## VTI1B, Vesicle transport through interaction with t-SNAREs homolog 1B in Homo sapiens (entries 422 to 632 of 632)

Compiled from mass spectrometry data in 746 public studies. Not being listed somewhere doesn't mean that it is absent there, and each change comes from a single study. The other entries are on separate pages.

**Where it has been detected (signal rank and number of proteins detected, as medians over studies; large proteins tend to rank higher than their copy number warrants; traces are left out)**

RS4;11 cells — #3700 of 5800 (1 study)
interventricular septum — #3600 of 5400 (1 study)
HCT116 cells — #4100 of 7000 (14 studies, middle half 3700 to 4300)
A375 cells — #4100 of 6800 (7 studies, 2300 to 5000)
pluripotent stem cells — #3700 of 5600 (1 study)
intestinal epithelial cell monolayers — #3700 of 5500 (1 study)
double-positive cells — #3800 of 5800 (1 study)
A673 cells — #4000 of 6300 (1 study)
A549 cells (Homo sapiens with Simian adenovirus Y25 with Severe acute respiratory syndrome coronavirus 2) — #4000 of 6400 (1 study)
MEG-01 cells — #4300 of 7300 (2 studies, 4000 to 4600)
SKM-1 cells — #3900 of 6000 (1 study)
liver sinusoidal endothelial cells — #4200 of 6800 (1 study)
HFFF-TERT fibroblasts (Homo sapiens with Human betaherpesvirus 5) — #4000 of 6200 (1 study)
H460 cells — #4100 of 6500 (1 study)
OCI-AML5 cells — #3900 of 5900 (1 study)
CD34+ hematopoietic stem/progenitor cells — #4300 of 7000 (1 study)
HMy2.C1R cells — #4500 of 7700 (1 study)
KG-1a cells — #4000 of 6000 (1 study)
iPSC-derived midbrain progenitor cells — #4200 of 6700 (1 study)
urothelial cells — #4500 of 7500 (1 study)
hippocampal graft (Homo sapiens with Mus musculus) — #4500 of 7600 (1 study)
OVCAR-8 cells — #4200 of 6600 (1 study)
ME-1 cells — #3900 of 5800 (1 study)
KM12C cells — #4300 of 6800 (1 study)
urothelial cells (Homo sapiens with BK polyomavirus) — #4500 of 7500 (1 study)
NCI-H929 cells — #4800 of 8500 (1 study)
EGI-1 cells — #4000 of 5800 (1 study)
organotypic epidermis — #4300 of 6700 (1 study)
HCT-15 cells — #4000 of 5900 (2 studies, 3700 to 4400)
liver spheroids — #4100 of 5900 (1 study)
liver metastasis — #4400 of 7000 (1 study)
TIG-3 cells — #4300 of 6700 (1 study)
HFFF-TERT fibroblasts (Homo sapiens with human cytomegalovirus) — #4500 of 7300 (1 study)
ML-2 cells — #4000 of 5800 (1 study)
NCI-H292 cells — #4100 of 6000 (1 study)
jejunal enteroids — #4400 of 6700 (1 study)
OV81.2 cells — #4500 of 7200 (1 study)
1BR3-hTERT cells — #4600 of 7400 (1 study)
LM2 cells — #4600 of 7100 (1 study)
iPSC-derived neuronal cells — #4800 of 7600 (1 study)
OPM-2 cells — #4900 of 8100 (1 study)
JJN-3 cells — #5100 of 8400 (1 study)
head and neck squamous cell carcinoma tumor — #5300 of 9200 (1 study)
Calu-3 cells (Homo sapiens with Severe acute respiratory syndrome coronavirus 2) — #4800 of 7400 (3 studies, 4000 to 5100)
LS180 cells — #5800 of 11000 (1 study)
HEK293 Flp-In cells — #5200 of 8400 (1 study)
Flp-In 293 cells — #4900 of 7700 (1 study)
A-498 cells — #4900 of 7400 (1 study)
NCI-H1568 cells — #4800 of 7200 (1 study)
NALM-6 cells — #5200 of 8100 (1 study)
cultured breast cell line — #4800 of 6900 (1 study)
LP-1 cells — #5400 of 8100 (1 study)
H441 cells — #5200 of 7700 (2 studies, 5100 to 5300)
NCI-H660 cells — #6200 of 9500 (1 study)

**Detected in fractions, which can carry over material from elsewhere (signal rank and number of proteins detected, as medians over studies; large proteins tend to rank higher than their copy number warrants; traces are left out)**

hippocampus, RIPA buffer extract — #59 of 4200 (1 study)
A549 cells, late endosomes (Homo sapiens with Influenza A virus) — #130 of 7200 (1 study)
HEK293T cells, lysosomes — #130 of 2700 (1 study)
bone marrow, extracellular vesicles — #86 of 950 (1 study)
A549 cells, early endosomes (Homo sapiens with Influenza A virus) — #280 of 7400 (1 study)
ARPE-19 cells, late endosomes — #180 of 2400 (1 study)
PC-3 cells, extracellular vesicles — #110 of 670 (1 study)
NBL-S cells, plasma membrane — #400 of 4800 (1 study)
ARPE-19 cells, early endosomes — #320 of 2600 (1 study)
SH-SY5Y cells, plasma membrane — #500 of 4600 (1 study)
NB-EBC1 cells, plasma membrane — #640 of 5000 (1 study)
NLF cells, plasma membrane — #610 of 4300 (1 study)
PC-3 cells, membranes — #670 of 4600 (1 study)
myoblasts, membranes — #540 of 3000 (1 study)
neuroblastoma xenograft, plasma membrane — #650 of 4300 (1 study)
K562 cells, lysosomes — #640 of 3700 (1 study)
MRC-5 cells, membranes — #600 of 2800 (1 study)
rhabdomyosarcoma cells, membranes — #790 of 4500 (1 study)
NGP cells, plasma membrane — #910 of 5500 (1 study)
lung adenocarcinoma cell lines, membranes — #580 of 2200 (1 study)
HEK293T cells, extracellular vesicles — #720 of 3400 (2 studies, 580 to 870)
Kelly cells, plasma membrane — #730 of 3400 (1 study)
SK-N-BE(2)-C cells, plasma membrane — #890 of 4900 (1 study)
IMR-5 cells, plasma membrane — #860 of 4500 (1 study)
hippocampus, lysis buffer extract — #1100 of 4300 (1 study)
retinal pigment epithelium, mitochondria-enriched fraction — #1100 of 4100 (1 study)
U2OS cells, mitochondria-enriched membranes — #1100 of 3900 (1 study)
SK-N-AS cells, plasma membrane — #1200 of 4400 (1 study)
LS1034 cells, culture medium — #1400 of 5700 (1 study)
engineered vascular tissue, soluble extract — #1800 of 8100 (1 study)
metastatic melanoma tissue, extracellular vesicles — #1600 of 6000 (1 study)
HEK293 cells, mitochondria — #2000 of 7000 (2 studies)
IMR-90 cells, insoluble fraction — #2100 of 7300 (1 study)

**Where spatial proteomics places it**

Golgi apparatus, including endosome and lysosome — HCC827 cells, NCI-H322 cells, U251 cells
endosome — U2OS cells

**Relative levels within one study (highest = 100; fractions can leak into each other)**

MCF7 cells 100, SK-BR-3 cells 95, LCC2 cells 89, BT-549 cells 73, down to HCC70 cells 57
MCF7 cells 100, HCC1419 cells 87, T47D cells 78, MDA-MB-157 cells 67, down to BT-20 cells 53
SUM185PE cells 100, MDA-MB-453 cells 90, BT-549 cells 89, HCC1937 cells 81, down to HCC2157 cells 55
Kupffer cells 100, hepatic stellate cells 52, hepatocytes 31, liver sinusoidal endothelial cells 10
foreskin fibroblasts 100, embryoid bodies 58, induced pluripotent stem cells 54
SET-2 cells 100, MM1 cells 84, SD-1 cells 79, Mono-Mac-6 cells 65, down to HL-60 cells 25
SK-MEL-1 cells 100, SH-4 cells 86, SK-MEL-3 cells 61, RPMI-7951 cells 48, down to A375 cells 31
SU.86.86 cells 100, TT cells 97, COR-L24 cells 54, KYSE-270 cells 50
SK-N-AS cells 100, CAL-33 cells 75, HEK293T cells 50, Jurkat cells 49
white adipose tissue 100, adipocytes 85, stromal vascular fraction 47
SNU-387 cells 100, SNU-182 cells 77, PH5CH hepatocytes 73, Huh7 cells 64, down to Hep3B cells 40
NCI-H1975 cells 100, MCF7 cells 73, NCI-H2030 cells 71, BLM cells 46, down to K562 cells 24
Panc 10.05 cells 100, MIA PaCa-2 cells 37, HPAC cells 28, SW1990 cells 24, down to PANC-1 cells 23
SNU-387 cells 100, PH5CH-LTm cells 83, SNU-182 cells 78, PH5CM-LTb1 cells 74, down to Hep3B cells 40
astrocytes 100, GIN31 cells 45, GIN8 cells 21, GIN28 cells 15
fractions of HEK293T cells: REEP5-positive ER membrane vesicles 100, microsomes 77, whole 24
fractions of MDA-MB-231 cells: small extracellular vesicles 100, large extracellular vesicles 57, blebbisomes 53, motile vesicles 24

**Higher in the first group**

adipogenic differentiation (14 days) vs undifferentiated, in human bone marrow-derived mesenchymal stromal cells expanded in culture: 1.8-fold (n=5)
BT-549 triple-negative breast cancer cells vs non-tumorigenic MCF-10A cells, in human BT-549 breast cancer cells vs human MCF-10A breast epithelial cells: 1.6-fold (n=9)
cortical organoids (IDMA medium) vs undifferentiated iPSCs, in 10-week cortical organoids differentiated from human induced pluripotent stem cells vs human induced pluripotent stem cells (UCLiOO017-A-1 line): 1.9-fold (n=3)
FBL knockdown vs scrambled control, 48 h, in cultured human cells: 1.4-fold (n=3)
FBL knockdown vs scrambled control, 96 h, in cultured human cells: 1.5-fold (n=3)
conversion into adipocyte-like cells vs non-converted fibroblasts, in normal human dermal fibroblasts cultured in vitro: 1.7-fold (n=6)
MLN4924 vs DMSO in complete medium, in human HEK293T cells: 1.6-fold (n=4)
Torin2 (24 h) vs DMSO, in human HMC3 microglial cells: 1.6-fold (n=3)
day 7 vs day 0 of differentiation, in human imBMEP-A immortalized bone marrow erythroid progenitor cells: 2.2-fold (n=8)
Ngn2-induced neurons (18 days) vs hiPSCs, in human hiPSC-derived Ngn2-induced neurons vs human hiPSCs: 2.3-fold (n=2)
day 4 vs day 0 of neuronal differentiation, in H9 human embryonic stem cells differentiating into induced neurons by NGN2 induction: 1.4-fold (n=2)
day 7 of differentiation vs day 0 iPSCs, in human Ff-I01 iPSCs differentiated into hepatocyte-like cells in 2D culture: 1.6-fold (n=3)
day 9 of differentiation vs day 0 iPSCs, in human Ff-I01 iPSCs differentiated into hepatocyte-like cells in 2D culture: 1.9-fold (n=3)
day 11 of differentiation vs day 0 iPSCs, in human Ff-I01 iPSCs differentiated into hepatocyte-like cells in 2D culture: 2.1-fold (n=3)
day 13 of differentiation vs day 0 iPSCs, in human Ff-I01 iPSCs differentiated into hepatocyte-like cells in 2D culture: 2.6-fold (n=3); this study has 2 more such comparisons
MYLIP knockdown vs non-targeting control, in lysosomes isolated by Lyso-IP from human K562 CRISPRi cells (total lysosomal extract): 1.4-fold (n=3)
severe alcohol-related hepatitis vs healthy liver, in RIPA-soluble protein fraction of human liver tissue: 1.6-fold (n=11)
LNCaP prostate cancer cells vs benign RWPE-1 cells, both in MEM, in human LNCaP prostate cancer cells vs human RWPE-1 benign prostate epithelial cells: 1.6-fold (n=3)
day 15 of differentiation vs day 0, wild type, in human LUHMES cells differentiated towards neurons in culture: 2.2-fold (n=3)
M1 macrophages vs monocytes, in monocyte-derived myeloid cells from healthy human blood donors vs monocytes from healthy human blood donors: 1.9-fold (n=3)
M2 macrophages vs monocytes, in monocyte-derived myeloid cells from healthy human blood donors vs monocytes from healthy human blood donors: 2.2-fold (n=3)
STARD7 shRNA knockdown vs control shRNA, in human MCF7 breast cancer cells: 1.6-fold (n=3)
PLXNB2 siRNA knockdown vs control siRNA, both as clusters, in human MDA-MB-231 breast cancer cells: 1.6-fold (n=3)
CD44 siRNA knockdown vs control, in human MDA-MB-468 breast cancer cells: 1.4-fold (n=3)
formalin-fixed paraffin-embedded vs fresh frozen preservation, in WHO grade I meningioma tumour tissue from patients: 1.5-fold (n=8)
E14 (1 µM, 18 h) vs DMSO, in human MM.1S multiple myeloma cells: 2.1-fold (n=4)
PC3 prostate cancer cells vs benign RWPE-1 cells, both in MEM, in human PC3 prostate cancer cells vs human RWPE-1 benign prostate epithelial cells: 4.7-fold (n=3)
differentiated vs undifferentiated, wild type, in human SH-SY5Y neuroblastoma cells: 1.7-fold (n=3)
differentiation for 10 days vs undifferentiated, wild type, in human SH-SY5Y neuroblastoma cells: 1.9-fold (n=3)
long-term endurance training vs untrained, in men, in vastus lateralis skeletal muscle of adult men: 1.5-fold (n=9)
MZ1-resistant vs parental, in human SUM159 breast cancer cells: 1.9-fold (n=4)
PMA-differentiated M0 macrophages vs undifferentiated THP-1 monocytes, in PMA-differentiated human THP-1 macrophages vs human THP-1 cells: 1.9-fold (n=3)
2% DMSO vs N2B27 medium without DMSO, in human naive pluripotent stem cells differentiated in 2D culture toward trophectoderm: 1.6-fold

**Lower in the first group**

PeS-9 (4 µM, 48 h) vs DMSO vehicle, in human 22Rv1 prostate cancer cells: 1.6-fold (n=3)
EBV infection (4 days) vs uninfected, in primary B cells isolated from human peripheral blood and cultured: 1.5-fold (n=3)
EBV infection (7 days) vs uninfected, in primary B cells isolated from human peripheral blood and cultured: 1.7-fold (n=3)
EBV infection (14 days) vs uninfected, in primary B cells isolated from human peripheral blood and cultured: 1.7-fold (n=3)
EBV infection (28 days) vs uninfected, in primary B cells isolated from human peripheral blood and cultured: 1.7-fold (n=3)
SARS-CoV-2 infection (24 h) vs mock, in human Calu-3 cells: 1.3-fold (n=3)
TSPAN2 overexpression vs CD63 overexpression, in extracellular vesicles from human HEK-293T cells: quantified only in CD63 (n=3)
LYSET knockout vs wild type, in lysosomes purified from human HEK293T cells: 2-fold (n=3)
HNF4A DNA-binding domain deletion vs wild type, at day 16, in immature hepatocytes (day 16 of differentiation) derived from human embryonic stem cells: 1.7-fold (n=4)
serum-free substitute vs fetal bovine serum at seeding, 3 weeks culture, in 3D spheroids of primary human hepatocytes: 2.1-fold (n=4)
ATP6V1E1 knockdown vs non-targeting control, in lysosomes isolated by Lyso-IP from human K562 CRISPRi cells (total lysosomal extract): 1.3-fold (n=3)
5 uM brequinar (7 days) vs DMSO, in human PaTu-8902 pancreatic cancer cells: 1.3-fold (n=3)
day 18 vs day 0 of neuronal induction, 3D culture, in human ReNcell neural stem cells differentiated into neurons: 1.6-fold (n=2)
H2O2 (60 min) vs untreated, in chromatin fraction of human U2OS cells: 1.6-fold (n=4)
reconditioning with whole blood vs decellularized, in tissue-engineered human veins: 1.5-fold (n=15)

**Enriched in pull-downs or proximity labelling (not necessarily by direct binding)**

HA-SARS-CoV ORF9b pull-down vs control pull-down, in anti-HA pull-downs from human A549 cells expressing HA-tagged viral proteins: 4.7-fold (n=4)
TMEM192-HA Lyso-IP of wild type cells vs cells without HA tag, in anti-HA Lyso-IP from human ARPE19 cells: 5.9-fold (n=4)
6psHA pull-down vs biotin alone, in pull-downs with NeutrAvidin beads from lysates of human bone marrow stromal cells: quantified only in 6psHA (n=5)
mEGFP-STXBP5 VAMP-like domain pull-down vs mEGFP alone, in GFP-nanobody pull-downs from human endothelial cells expressing mEGFP-tagged proteins: 2.4-fold (n=3)
CD47 pull-down vs control vector, in anti-HA pull-downs from human glioblastoma cells: 7.1-fold (n=3)
HA lysosome IP vs FLAG control IP, both DMSO-treated, in lysosome immunoprecipitates (LysoIP, HA-tagged) from patient-derived glioblastoma stem-like cells vs FLAG-tag control immunoprecipitates from patient-derived glioblastoma stem-like cells: 8.2-fold (n=4)
HA lysosome IP vs FLAG control IP, both mepazine-treated, in lysosome immunoprecipitates (LysoIP, HA-tagged) from patient-derived glioblastoma stem-like cells vs FLAG-tag control immunoprecipitates from patient-derived glioblastoma stem-like cells: 13-fold (n=4)
FLAG-ACAD11 pull-down vs empty vector control pull-down, in anti-FLAG pull-downs from human HEK293 cells: 5.5-fold (n=5)
Kir2.1 wild-type BioID vs transmembrane control BioID, in BirA*-FLAG bait BioID streptavidin pull-downs from human Flp-In T-REx 293 cells: quantified only in Kir2.1 WT (n=3)
Kir2.1 Δ314-315 mutant BioID vs transmembrane control BioID, in BirA*-FLAG bait BioID streptavidin pull-downs from human Flp-In T-REx 293 cells: quantified only in Kir2.1 mutant (n=3)
DOR-APEX2 pull-down vs cytoplasmic GFP-APEX2 pull-down, both with non-targeting siRNA, in streptavidin pull-downs of APEX2-biotinylated proteins from human HEK293 Flp-In cells: 7.4-fold (n=3)
EGFP-MAST1 truncation mast27 pull-down vs EGFP alone, in GFP-Trap pull-downs from human HEK293 cells overexpressing EGFP-tagged constructs: 18-fold (n=3)
EGFP-MAST1 truncation mast116 pull-down vs EGFP alone, in GFP-Trap pull-downs from human HEK293 cells overexpressing EGFP-tagged constructs: 16-fold (n=3)
EGFP-MAST1 truncation mast168 pull-down vs EGFP alone, in GFP-Trap pull-downs from human HEK293 cells overexpressing EGFP-tagged constructs: 17-fold (n=3)
TurboID-TMEM192 vs cytosolic TurboID-NES, both after starvation and replenishment, in streptavidin pull-downs of biotinylated proteins from human Flp-In T-REx 293 cells expressing TurboID fusions: quantified only in TMEM192 replenished (n=3)
endosome APEX2 (2xFYVE) vs cytosolic APEX2 (NES), in streptavidin pull-downs of APEX2-biotinylated proteins from human HEK293T cells: 6.6-fold (n=3)
lysosomal APEX2 (LAMP1) vs cytosolic APEX2 (NES), in streptavidin pull-downs of APEX2-biotinylated proteins from human HEK293T cells: 16-fold (n=3)
late endosome/lysosome APEX2 (LAMTOR1) vs cytosolic APEX2 (NES), in streptavidin pull-downs of APEX2-biotinylated proteins from human HEK293T cells: 14-fold (n=3)
Af1521 beads vs empty beads, with wild-type PARP14 expressed, in Af1521 macrodomain pull-downs from human HEK293T cells expressing YFP-PARP14 vs empty control-bead pull-downs from human HEK293T cells expressing YFP-PARP14: 2.3-fold (n=5, technical repeats)
TurboID-TMEM120A vs TurboID-NES, in streptavidin pull-downs from ER membrane fractions of human HEK293T cells treated with oleic acid: 8.3-fold (n=3)
mEGFP-SEC22B pull-down vs mEGFP alone pull-down, in GFP-Trap pull-downs from lentivirally transduced human HUVECs: 23-fold (n=3)
anti-G9a pull-down vs control IgG pull-down, in immunoprecipitates from human induced pluripotent stem cells: quantified only in G9a IP (n=3, technical repeats)
BLK-miniTurbo pull-down vs GFP-miniTurbo, both DMSO, in streptavidin pull-downs of miniTurbo proximity labelling in human KBM7 cells: 2.2-fold (n=3)
GFP-TSPN6 pull-down vs GFP alone, in anti-GFP pull-downs from human MCF-7 cells overexpressing GFP-tagged proteins vs anti-GFP pull-downs from human MCF-7 cells overexpressing GFP: quantified only in GFP-TSPN6 (n=4)
GFP-PRICKLE1 pull-down vs GFP alone, in anti-GFP pull-downs from human MDA-MB-231 breast cancer cells stably expressing GFP or GFP-PRICKLE1: quantified only in GFP-PRICKLE1 (n=2)
LAMTOR1-GFP pull-down vs GFP alone, in USP32 wild-type cells, in GFP-Trap pull-downs from transfected human RPE-1 cells: 14-fold (n=3)
APEX2-LC3B pull-down vs APEX2 alone, in streptavidin pull-downs from VPS37A knockout human U-2 OS cells expressing FLAG-APEX2, starved for 90 min: 22-fold (n=3)

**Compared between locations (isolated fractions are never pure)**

late vs early endosomes, infected without amphotericin B, in Homo sapiens A549 cells: 2.8-fold higher (n=3)
primary adipocytes vs stromal vascular fraction, in Homo sapiens: 1.8-fold higher (n=7)
membrane/organelle fraction vs cytosol, resting cells, in Homo sapiens CD4+ T cells: 3.5-fold higher (n=3)
fibroblasts vs iPSCs, in Homo sapiens: 1.8-fold higher (n=3)
foreskin fibroblasts vs H9 embryonic stem cells, in Homo sapiens: 1.5-fold higher (n=3)
foreskin fibroblasts vs HS980 embryonic stem cells, in Homo sapiens: 1.4-fold higher (n=3)
nuclear vs cytoplasmic fraction, mock-infected, in Homo sapiens foreskin fibroblasts: 1.7-fold higher (n=3)
microsomes vs cell lysate, in human HEK293T cells expressing cleavable epitope-tagged REEP5: 2.9-fold higher (n=3)
liver sinusoidal endothelial cells vs hepatocytes, in Homo sapiens: 3-fold lower (n=3)
MoVes vs small EVs, in extracellular vesicles from human MDA-MB-231 breast cancer cells: 4-fold lower (n=3)
whole adipose tissue vs stromal vascular fraction, in Homo sapiens: 2.2-fold higher (n=7)

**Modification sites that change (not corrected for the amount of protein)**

K13 ubiquitylation (GlyGly on lysine) (Q9UEU0): atrial fibrillation vs sinus rhythm, in left atrial appendage tissue of patients undergoing cardiac valve surgery: 1.9-fold higher (n=3)
K13 ubiquitination (diGly remnant on lysine) (Q9UEU0): CCNF knockout vs wild type, in human SH-SY5Y cells: 1.7-fold higher (n=4)
K190 ubiquitination (GlyGly-Lys) (Q9UEU0): SARS-CoV-2 infection (24 h) vs mock, in human A549-ACE2 cells: 2.8-fold higher (n=4)
S127 phosphorylation (Q9UEU0): 10% serum (10 min) vs untreated, in human BT-474 cells: 1.6-fold lower (n=4)
S138 phosphorylation (Q9UEU0): 10% serum (10 min) vs untreated, in human BT-474 cells: 100-fold lower (n=4)
S138 phosphorylation (Q9UEU0): 10% serum (10 min) vs untreated, in human cardiac myocytes (HCM) in culture: 1.5-fold lower (n=4)
S138 phosphorylation (Q9UEU0): 10% serum (10 min) vs untreated, in human DLD-1 cells: 9.8-fold lower (n=4)
S138 phosphorylation (Q9UEU0): 10% serum (10 min) vs untreated, in human ML-1 cells: 2-fold lower (n=4)
S138 phosphorylation (Q9UEU0): cisplatin for 24 h vs untreated, V5-CT45 cells, in human OVCAR5 ovarian cancer cells: quantified only in CT45 untreated (n=4)
S138 phosphorylation (Q9UEU0): USP7 inhibitor (4 h) vs untreated, in human retinal pigment epithelial cells: 1.5-fold higher (n=2)
S138 phosphorylation (Q9UEU0): okadaic acid vs untreated, in human retinal pigment epithelial cells: 1.7-fold higher (n=3)
S138 phosphorylation (Q9UEU0): kinase-dead DYRK1A(K188R)-SFB vs wild-type DYRK1A-SFB overexpression, in human RPE-1 retinal pigment epithelial cells: 1.4-fold lower (n=4)
S145 phosphorylation (Q9UEU0): USP7 inhibitor (4 h) vs untreated, in human retinal pigment epithelial cells: 1.5-fold higher (n=2)
S145 phosphorylation (Q9UEU0): okadaic acid vs untreated, in human retinal pigment epithelial cells: 3.2-fold higher (n=3)
S179 phosphorylation (Q9UEU0): vvDD-IL2 vaccinia virus infection vs mock, in human PANC-1 pancreatic carcinoma cells: 1.4-fold higher (n=4)
T103 phosphorylation (Q9UEU0): HBSS starvation (1 h) vs fed DMEM, in human A549 cells: 2-fold lower (n=6)
T103 phosphorylation (Q9UEU0): 30 min anti-IgM stimulation vs unstimulated, both with DMSO solvent, in human BL-2 Burkitt lymphoma cells: 1.6-fold lower (n=2)
T103 phosphorylation (Q9UEU0): vvDD-IL2 vaccinia virus infection vs mock, in human PANC-1 pancreatic carcinoma cells: 1.6-fold lower (n=4)
Y115 phosphotyrosine (Q9UEU0): CRP-XL (10 µg/ml, 5 min) vs resting, in washed blood platelets from healthy adult volunteers: 1.5-fold higher (n=5)